Title: Allantoin (entries 1 to 201 of 403)

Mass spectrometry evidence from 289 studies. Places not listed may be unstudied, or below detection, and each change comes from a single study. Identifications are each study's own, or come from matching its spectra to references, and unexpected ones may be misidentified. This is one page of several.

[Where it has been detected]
• blood plasma (Homo sapiens); 28 studies
• liver (Mus musculus); 21 studies
• blood serum (Mus musculus); 20 studies
• blood plasma (Mus musculus); 15 studies
• blood serum (Homo sapiens); 13 studies
• heart (Mus musculus); 10 studies
• urine (Homo sapiens); 9 studies
• kidney (Mus musculus); 7 studies
• cecal contents (Mus musculus); 7 studies
• lung (Mus musculus); 6 studies
• feces (Mus musculus); 5 studies
• cerebrospinal fluid (Mus musculus); 5 studies
• spleen (Mus musculus); 5 studies
• feces (Homo sapiens); 4 studies
• CD8 T cells (Mus musculus); 4 studies
• urine (Mus musculus); 4 studies
• liver (Rattus norvegicus); 4 studies
• blood plasma (Rattus norvegicus); 4 studies
• skeletal muscle (Bos taurus); 3 studies
• K562 cells (Homo sapiens); 3 studies
• quadriceps muscle (Mus musculus); 3 studies
• hippocampus (Mus musculus); 3 studies
• cecum (Mus musculus); 3 studies
• bone marrow-derived macrophages (Mus musculus); 3 studies
• L1 larva (Caenorhabditis elegans); 2 studies
• blood serum (Canis lupus familiaris); 2 studies
• breast cancer cell lines (Homo sapiens); 2 studies
• kidney cancer cell lines (Homo sapiens); 2 studies
• liver cancer cell lines (Homo sapiens); 2 studies
• prostate cancer cell lines (Homo sapiens); 2 studies
• A549 cells (Homo sapiens); 2 studies
• multiple myeloma cells (Homo sapiens); 2 studies
• liver (Homo sapiens); 2 studies
• MCF7 cells (Homo sapiens); 2 studies
• saliva (Homo sapiens); 2 studies
• U2OS cells (Homo sapiens); 2 studies
• blood (Homo sapiens); 2 studies
• cerebrospinal fluid (Homo sapiens); 2 studies
• red blood cells (Homo sapiens); 2 studies
• left ventricle (Homo sapiens); 2 studies
• embryo (Hordeum vulgare); 2 studies
• small intestine contents (Mus musculus); 2 studies
• urine (Mus musculus with Clostridium sporogenes); 2 studies
• red blood cells (Mus musculus); 2 studies
• brain (Mus musculus); 2 studies
• colon (Mus musculus); 2 studies
• skeletal muscle (Mus musculus); 2 studies
• cerebral cortex (Mus musculus); 2 studies
• retina (Mus musculus); 2 studies
• frontal cortex (Mus musculus); 2 studies
• hippocampus (Rattus norvegicus); 2 studies
• right ventricle (Rattus norvegicus); 2 studies
• feces (microbial community with Homo sapiens); 2 studies
• eggs (Aedes albopictus); 1 study
• whole animal (Aphaenogaster picea); 1 study
• whole plant (Arabidopsis thaliana); 1 study
• seedling shoots (Arabidopsis thaliana); 1 study
• edible part (Beta vulgaris); 1 study
• uterine fluid (Bos taurus); 1 study
• cultured cells (Candida albicans); 1 study
• MDCK cells (Canis lupus familiaris); 1 study
• blood plasma (Capra hircus); 1 study
• milk (Capra hircus); 1 study
• protonema (Ceratodon purpureus); 1 study
• larva (Danio rerio); 1 study
• whole body (Drosophila melanogaster); 1 study
• whole body (Drosophila pseudoobscura); 1 study
• whole body (Drosophila sechellia); 1 study
• whole body (Drosophila simulans); 1 study
• fruit (Eriobotrya japonica); 1 study
• autonomic ganglia cancer cell lines (Homo sapiens); 1 study
• biliary tract cancer cell lines (Homo sapiens); 1 study
• bone cancer cell lines (Homo sapiens); 1 study
• central nervous system cancer cell lines (Homo sapiens); 1 study
• endometrium cancer cell lines (Homo sapiens); 1 study
• haematopoietic and lymphoid cancer cell lines (Homo sapiens); 1 study
• large intestine cancer cell lines (Homo sapiens); 1 study
• lung cancer cell lines (Homo sapiens); 1 study
• esophagus cancer cell lines (Homo sapiens); 1 study
• ovary cancer cell lines (Homo sapiens); 1 study
• pancreas cancer cell lines (Homo sapiens); 1 study
• pleura cancer cell lines (Homo sapiens); 1 study
• salivary gland cancer cell lines (Homo sapiens); 1 study
• skin cancer cell lines (Homo sapiens); 1 study
• soft tissue cancer cell lines (Homo sapiens); 1 study
• stomach cancer cell lines (Homo sapiens); 1 study
• thyroid cancer cells (Homo sapiens); 1 study
• upper aerodigestive tract cancer cell lines (Homo sapiens); 1 study
• urinary tract cancer cells (Homo sapiens); 1 study
• A549 cells (Homo sapiens with Rickettsia parkeri); 1 study
• jejunum lumen (Homo sapiens); 1 study
• pancreas (Homo sapiens); 1 study
• melanoma cells (Homo sapiens); 1 study
• BeWo cells (Homo sapiens); 1 study
• AML cell lines (Homo sapiens); 1 study
• B-cell ALL cell lines (Homo sapiens); 1 study
• B-cell lymphoma cell lines (Homo sapiens); 1 study
• CML cell lines (Homo sapiens); 1 study
• Ewing sarcoma cell lines (Homo sapiens); 1 study
• T-cell ALL cell lines (Homo sapiens); 1 study
• T-cell lymphoma cell lines (Homo sapiens); 1 study
• bile duct cancer cell lines (Homo sapiens); 1 study
• chondrosarcoma cell lines (Homo sapiens); 1 study
• colorectal cancer cell lines (Homo sapiens); 1 study
• endometrial cancer cell lines (Homo sapiens); 1 study
• esophageal cancer cell lines (Homo sapiens); 1 study
• giant cell tumor cells (Homo sapiens); 1 study
• glioma cells (Homo sapiens); 1 study
• other leukemia cell lines (Homo sapiens); 1 study
• NSCLC cell lines (Homo sapiens); 1 study
• small cell lung cancer cells (Homo sapiens); 1 study
• Burkitt lymphoma cell lines (Homo sapiens); 1 study
• diffuse large B-cell lymphoma cell lines (Homo sapiens); 1 study
• Hodgkin lymphoma cell lines (Homo sapiens); 1 study
• medulloblastoma cell lines (Homo sapiens); 1 study
• melanoma cell lines (Homo sapiens); 1 study
• mesothelioma cell lines (Homo sapiens); 1 study
• neuroblastoma cell lines (Homo sapiens); 1 study
• osteosarcoma cell lines (Homo sapiens); 1 study
• ovarian cancer cell lines (Homo sapiens); 1 study
• pancreatic cancer cell lines (Homo sapiens); 1 study
• blood serum (Homo sapiens with Plasmodium falciparum); 1 study
• OVCAR-8 cells (Homo sapiens); 1 study
• NCI/ADR-RES cells (Homo sapiens); 1 study
• 8988T cells (Homo sapiens); 1 study
• xenograft tumor (Homo sapiens with Mus musculus); 1 study
• HOG cells (Homo sapiens); 1 study
• intestinal lumen (Homo sapiens); 1 study
• stool (Homo sapiens); 1 study
• neutrophils (Homo sapiens); 1 study
• thyroid (Homo sapiens); 1 study
• fallopian tube epithelial cells (Homo sapiens); 1 study
• ovarian cancer cells (Homo sapiens); 1 study
• amniotic fluid (Homo sapiens); 1 study
• colorectal cancer cells (Homo sapiens); 1 study
• KURAMOCHI cells (Homo sapiens); 1 study
• primary tumor (Homo sapiens); 1 study
• metastatic tumor (Homo sapiens); 1 study
• glioblastoma cells (Homo sapiens); 1 study
• pulmonary artery smooth muscle cells (Homo sapiens); 1 study
• MIA PaCa-2 cells (Homo sapiens); 1 study
• vitreous humor (Homo sapiens); 1 study
• red blood cells (Homo sapiens with Babesia divergens); 1 study
• MCF10A cells (Homo sapiens); 1 study
• HEK293T cells (Homo sapiens); 1 study
• A-498 cells (Homo sapiens); 1 study
• UMRC-2 cells (Homo sapiens); 1 study
• UMRC-6 cells (Homo sapiens); 1 study
• clear cell renal cell carcinoma (Homo sapiens); 1 study
• kidney (Homo sapiens); 1 study
• right atrium (Homo sapiens); 1 study
• right ventricle (Homo sapiens); 1 study
• lymphoblastoid cell lines (Homo sapiens); 1 study
• iPSC-derived forebrain neurons (Homo sapiens); 1 study
• SEM cells from CNS (Homo sapiens); 1 study
• SEM cells (Homo sapiens); 1 study
• glioma stem cells (Homo sapiens); 1 study
• liver (Macaca fascicularis); 1 study
• blood serum (Macaca fascicularis); 1 study
• hepatic portal vein serum (Macaca fascicularis); 1 study
• blood plasma (Macaca mulatta); 1 study
• cecal contents (Mesocricetus auratus); 1 study
• gut (Mus musculus); 1 study
• hepatocytes (Mus musculus); 1 study
• ileal contents (Mus musculus); 1 study
• hindbrain (Mus musculus); 1 study
• feces (Mus musculus with Bacteroides acidifaciens); 1 study
• feces (Mus musculus with Clostridia); 1 study
• feces (Mus musculus with Escherichia coli); 1 study
• placenta (Mus musculus); 1 study
• cecal contents (Mus musculus with Clostridioides difficile); 1 study
• tumor interstitial fluid (Mus musculus); 1 study
• blood (Mus musculus); 1 study
• cecal contents (Mus musculus with Bacteroides thetaiotaomicron with Collinsella aerofaciens with Eubacterium rectale with Parabacteroides distasonis with Edwardsiella tarda); 1 study
• cecal contents (Mus musculus with Bacteroides thetaiotaomicron with Collinsella aerofaciens with Eubacterium rectale with Parabacteroides distasonis with Edwardsiella tarda with Clostridium sporogenes); 1 study
• cecal contents (Mus musculus with Bacteroides thetaiotaomicron); 1 study
• cecal contents (Mus musculus with Clostridium sporogenes); 1 study
• cecal contents (Mus musculus with Anaerostipes sp.); 1 study
• cecal contents (Mus musculus with Citrobacter portucalensis); 1 study
• feces (Mus musculus with Bacteroides thetaiotaomicron with Collinsella aerofaciens with Eubacterium rectale with Parabacteroides distasonis with Edwardsiella tarda); 1 study
• feces (Mus musculus with Bacteroides thetaiotaomicron with Collinsella aerofaciens with Eubacterium rectale with Parabacteroides distasonis with Edwardsiella tarda with Clostridium sporogenes); 1 study
• feces (Mus musculus with Bacteroides thetaiotaomicron); 1 study
• feces (Mus musculus with Clostridium sporogenes); 1 study
• feces (Mus musculus with Anaerostipes sp.); 1 study
• feces (Mus musculus with Citrobacter portucalensis); 1 study
• blood serum (Mus musculus with Bacteroides thetaiotaomicron with Collinsella aerofaciens with Eubacterium rectale with Parabacteroides distasonis with Edwardsiella tarda); 1 study
• blood serum (Mus musculus with Bacteroides thetaiotaomicron with Collinsella aerofaciens with Eubacterium rectale with Parabacteroides distasonis with Edwardsiella tarda with Clostridium sporogenes); 1 study
• blood serum (Mus musculus with Bacteroides thetaiotaomicron); 1 study
• blood serum (Mus musculus with Clostridium sporogenes); 1 study
• blood serum (Mus musculus with Anaerostipes sp.); 1 study
• blood serum (Mus musculus with Citrobacter portucalensis); 1 study
• urine (Mus musculus with Bacteroides thetaiotaomicron with Collinsella aerofaciens with Eubacterium rectale with Parabacteroides distasonis with Edwardsiella tarda); 1 study
• urine (Mus musculus with Bacteroides thetaiotaomicron with Collinsella aerofaciens with Eubacterium rectale with Parabacteroides distasonis with Edwardsiella tarda with Clostridium sporogenes); 1 study
• urine (Mus musculus with Bacteroides thetaiotaomicron); 1 study
• urine (Mus musculus with Anaerostipes sp.); 1 study
• urine (Mus musculus with Citrobacter portucalensis); 1 study
• blood plasma (Mus musculus with Plasmodium chabaudi); 1 study
• hypothalamus (Mus musculus); 1 study
• medulla (Mus musculus); 1 study
• midbrain (Mus musculus); 1 study
• olfactory bulb (Mus musculus); 1 study